# TG 62:3

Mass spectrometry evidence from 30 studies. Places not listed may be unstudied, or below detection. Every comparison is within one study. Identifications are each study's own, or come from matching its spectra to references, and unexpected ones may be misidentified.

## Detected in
blood plasma (Homo sapiens)  7 studies
blood serum (Homo sapiens)  2 studies
blood plasma (Rattus norvegicus)  2 studies
bulb (Allium sativum)  1 study
subcutaneous adipose tissue (Homo sapiens)  1 study
visceral adipose tissue (Homo sapiens)  1 study
adipocytes (Homo sapiens)  1 study
K562 cells (Homo sapiens)  1 study
BT-549 cells (Homo sapiens)  1 study
22Rv1 cells (Homo sapiens)  1 study
hepatocytes (Homo sapiens)  1 study
HCT116 cells (Homo sapiens)  1 study
HEK293T cells (Homo sapiens)  1 study
Hep3B cells (Homo sapiens)  1 study
liver (Mus musculus)  1 study
sciatic nerve (Mus musculus)  1 study
kidney (Mus musculus)  1 study
lung airways (Mus musculus)  1 study
blood serum (Mus musculus)  1 study
blood serum (Mus musculus with Toxoplasma gondii)  1 study
heart (Mus musculus)  1 study
inguinal adipose tissue (Mus musculus)  1 study
perigonadal adipose tissue (Mus musculus)  1 study
MC38 tumor (Mus musculus)  1 study
visceral adipose tissue (Mus musculus)  1 study
supraspinatus muscle (Rattus norvegicus)  1 study
blood serum (Rattus norvegicus)  1 study
fruit (Solanum lycopersicum)  1 study
feces (microbial community with Homo sapiens)  1 study

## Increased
blood plasma of healthy adults in a meal-challenge crossover study | GLA-rich borage oil meal vs control fat meal, both at 2 h | 3.3x (n=20)
blood plasma of healthy adults in a meal-challenge crossover study | GLA-rich borage oil meal vs control fat meal, both at 4 h | 3.1x (n=20)
blood plasma of healthy adults in a meal-challenge crossover study | 2 h after GLA-rich meal vs fasting baseline | 11x (n=22)
blood plasma of healthy adult volunteers | 2 h vs 0 h after a control-fat meal | 2.6x (n=20)
blood plasma of healthy adult volunteers | 2 h vs 0 h after a gamma-linolenic acid (borage oil) meal | 8.7x (n=22)
blood plasma of healthy adult volunteers | 4 h vs 0 h after a gamma-linolenic acid (borage oil) meal | 6x (n=22)
blood plasma of healthy adult volunteers | gamma-linolenic acid (borage oil) meal vs control-fat meal, 2 h after the meal | 3.5x (n=20)
blood plasma of healthy adults | 2 h after GLA-rich borage oil meal vs before the meal | 4.6x (n=22)
blood plasma of healthy adults | 4 h after GLA-rich borage oil meal vs before the meal | 3.6x (n=22)
blood plasma of healthy adults | GLA-rich borage oil meal vs control fat meal, both 2 h after the meal | 2.5x (n=20)
blood plasma of healthy adults | 2 h vs 0 h after gamma-linolenic acid fat meal | 7.1x (n=22)
blood plasma of healthy adults | 4 h vs 0 h after gamma-linolenic acid fat meal | 4.8x (n=22)
blood plasma of healthy adult volunteers | 2 h after GLA fat meal vs baseline | 18x (n=22)
blood plasma of healthy adult volunteers | 4 h after GLA fat meal vs baseline | 13x (n=22)
blood plasma of healthy adult humans | 4 h vs 0 h after control fat meal | 3.5x (n=20)
blood plasma of healthy adult humans | 2 h vs 0 h after gamma-linolenic acid fat meal | 18x (n=22)
blood plasma of healthy adult humans | 4 h vs 0 h after gamma-linolenic acid fat meal | 13x (n=22)
blood plasma of healthy adult humans | gamma-linolenic acid fat meal vs control fat meal, at 2 h | 5.2x (n=20)
blood plasma of healthy adults | 2 h after GLA-rich borage oil meal vs before the meal | 24x (n=22)
blood plasma of healthy adults | 4 h after GLA-rich borage oil meal vs before the meal | 15x (n=22)
blood plasma of healthy adults | gamma-linolenic acid (borage oil) meal vs control fat meal, both at 2 h | 3.4x (n=20)
blood plasma of healthy adults | 4 h after gamma-linolenic acid (borage oil) meal vs before the meal | 5x (n=22)
blood plasma of rats fed a low-fat control diet | after meal vs before meal, control low-fat diet | 2.5x (n=10)
blood plasma of rats fed a high-fat diet | after meal vs before meal, high-fat diet | 1.8x (n=10)
human HCT 116 colon carcinoma cells | outer layer of 3D spheroid vs 2D monolayer | 6.9x (n=4)
human Hep3B cells expressing wild-type PNPLA3 | oleic acid (24 h) vs basal medium, in wild-type PNPLA3 cells | 4.1x (n=12)
cultured primary human hepatocytes | fatty acid-enriched medium vs untreated | 5.4x (n=4)
human K562 cells | 1000 nM methotrexate (24 h) vs vehicle | 2x (n=10)
left supraspinatus muscle of rats | 60 days after rotator cuff tear vs before tear | 25x (n=5)

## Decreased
blood plasma of rats fed a high-fat diet vs blood plasma of rats fed a low-fat control diet | high-fat diet vs low-fat control diet, after meal | 1.5x (n=10)
serum of adult male and female Sprague-Dawley rats | repeated closed-head impacts vs sham, 4 h after | 3x (n=11)
human BT-549 breast cancer cells | eleostearic acid (25 µM, 8 h) vs vehicle, both with non-targeting siRNA | 2x (n=3)
human BT-549 breast cancer cells | eleostearic acid (25 µM, 8 h) vs vehicle, both with ACSL1 siRNA | 1.9x (n=3)